Caenorhabditis elegans clp-4 – Calpain clp-4

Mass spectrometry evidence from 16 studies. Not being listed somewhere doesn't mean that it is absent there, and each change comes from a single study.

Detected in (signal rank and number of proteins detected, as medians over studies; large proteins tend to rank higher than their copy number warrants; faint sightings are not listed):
  dauer larva	rank 990 of 3100 (1 study)
  whole body	rank 1800 of 5200 (2 studies, 620 to 2900)
  adult worm	rank 1300 of 1900 (1 study)
  whole organism	rank 2600 of 4100 (6 studies, 1700 to 3100)
  whole animal	rank 2900 of 5000 (3 studies, 2400 to 4000)
  L4 larva	rank 3100 of 6000 (1 study)

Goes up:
  adult day 10 vs adult day 1 — single whole adult Caenorhabditis elegans worms — 3-fold (n=10)
  adult day 5 vs adult day 1 — single whole adult Caenorhabditis elegans worms — 2.4-fold (n=11)
  day 6 vs day 0, wild type — insoluble protein aggregates from Caenorhabditis elegans — 2.5-fold (n=3)
  added Sip1 vs no added chaperone — soluble fraction of lysate from non-synchronized hsp-17 deletion Caenorhabditis elegans heated at 37 °C — 2.3-fold (n=4)
  added Sip1 vs no added chaperone — insoluble fraction of lysate from non-synchronized hsp-17 deletion Caenorhabditis elegans heated at 37 °C — 1.7-fold (n=4)
  day 15 vs day 1 of adulthood, wild type — whole adult C. elegans worms — 2.3-fold (n=4)
  tif-1A RNAi vs control RNAi at adult day 12 — whole adult Caenorhabditis elegans worms fed E. coli HT115 — 2.7-fold (n=5)

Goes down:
  L3 larvae (exiting dauer) vs dauer larvae — whole daf-2(e1370) mutant Caenorhabditis elegans larvae — 30-fold (n=3)
  adult day 12 vs adult day 2, both control RNAi — whole adult Caenorhabditis elegans worms fed E. coli HT115 — 2.7-fold (n=5)

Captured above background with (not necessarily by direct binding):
  UFD-3 TurboID pull-down vs no TurboID control — streptavidin pull-downs from Caenorhabditis elegans worms — 24-fold (n=3)